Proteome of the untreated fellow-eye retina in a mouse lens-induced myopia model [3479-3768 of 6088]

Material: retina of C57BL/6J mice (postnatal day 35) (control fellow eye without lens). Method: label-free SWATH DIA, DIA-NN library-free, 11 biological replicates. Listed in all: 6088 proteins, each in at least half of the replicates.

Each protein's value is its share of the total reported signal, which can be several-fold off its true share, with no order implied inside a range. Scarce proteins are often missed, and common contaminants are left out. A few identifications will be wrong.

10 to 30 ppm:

Abcb8
Abcc1
Actg2
Adam22
Ahi1
Alcam
Alg5
Anapc1
Anapc7
Ankrd46
Anks1a
Ap3s1
Arb2a
Arih2
Arl2bp
Arl5a
Asf1a
Atg16l1
Atg5
Atp4a
Atp8a1
Atp9a
B3gat3
Bcam
Bcar1
Bcl2l2
Bcs1l
Bpnt2
Braf
Brox
Camsap2
Carm1
Cavin1
Ccdc167
Ccdc25
Ccdc92
Cdh13
Cdk17
Cdk19
Cetn2
Champ1
Chd5
Chmp2b
Chp1
Clcc1
Clcn6
Cnnm4
Cnot7
Cnot9
Cnpy3
Coil
Cox20
Cpne5
Crppa
Ctif
Cttnbp2
Cwc15
Cyfip1
Dap3
Dcaf11
Ddx18
Ddx3y
Ddx56
Dkk3
Dlgap4
Dnaja4
Dnajc17
Dock4
Dock9
Dst
Dusp28
Dync2i1
Dynlt1
Efl1
Ehbp1
Elac2
Eloa
Emc10
Enpp5
Epha4
Exoc5
Exosc6
Fah
Fahd1
Fbxl16
Fbxo3
Fdxr
Fhip2a
Flot1
Fsd1
Gabra3
Gabrb2
Galt
Ganc
Gfer
Gfra2
Ggt1
Gipc1
Glra3
Gmeb1
Gmppa
Gng12
Gosr2
Gpalpp1
Gprasp1
Gpsm2
Gramd1b
Gria4
Gstk1
Gtf2e1
Gtf2e2
Hbs1l
Heatr5b
Hirip3
Hnmt
Hs2st1
Hsd17b11
Iba57
Ilk
Ints11
Iqgap2
Irf2bpl
Irgm1
Irgq
Isyna1
Itpk1
Kcnc1
Kcnc2
Kcnd3
Kif5a
Kifap3
Klhdc2
Llgl1
Lyplal1
Mad1l1
Magt1
Map7d1
Mast1
Mboat7
Meaf6
Men1
Mlycd
Morc2a
Morf4l2
Mrpl28
Mrpl9
Mrps16
Mrps34
Mrto4
Msh6
Mvb12b
Myh1
Myh11
Myh7
Naa35
Ndufaf4
Nelfa
Nelfb
Npc1
Nras
Nrbp1
Nrxn2
Ntmt1
Nudcd2
Nudt16
Nup214
Nup50
Olfm1
Ostf1
Otud6b
Palmd
Pbx3
Pdia5
Pgap1
Phf1
Phip
Pik3ca
Pitpnm2
Plekha6
Plppr3
Pmel
Pnpla8
Pogz
Poldip2
Polr1c
Ppm1l
Ppp1r12a
Prkaa1
Prpsap1
Prrc2a
Prune2
Psd
Psd3
Ptgds
Ptk7
Ptp4a3
Ptrh2
Rab22a
Rabl2
Rae1
Ralyl
Rasgrf2
Rbm15b
Rbm5
Rd3
Retreg3
Rfc5
Rlig1
Rnf170
Rnf20
Rnpc3
Rps19bp1
Rsrc1
Rtf2
Rufy1
Samd7
Saraf
Sat2
Scaf4
Sco1
Scrib
Sec11c
Sec61a2
Sel1l
Senp7
Serpina3k
Sft2d3
Sgpp1
Slc1a4
Slc20a2
Slc25a16
Slc4a5
Slc9a6
Slirp
Smarcd2
Smyd5
Snph
Snx32
Spryd7
Stambp
Stau1
Stk24
Stk38l
Stx17
Stx18
Stxbp2
Suox
Surf1
Svop
Syt5
Syt6
Taf1
Taf9
Timm22
Tk2
Tmcc2
Tmem237
Tmem260
Tmem41b
Tmem9
Tmlhe
Tnpo3
Toe1
Trmt6
Trrap
Trub1
Tssc4
Tubgcp3
Txnrd2
Ubr3
Unc13c
Uros
Use1
Vamp4
Vax2
Vipr2
Vps13c
Vwa8
Wapl
Washc4
Wdr11
Wdr33
Wdr70
Wdr81
Wtap
Ythdf3
Zc3h15
Zc3hc1
Znf24
Zscan26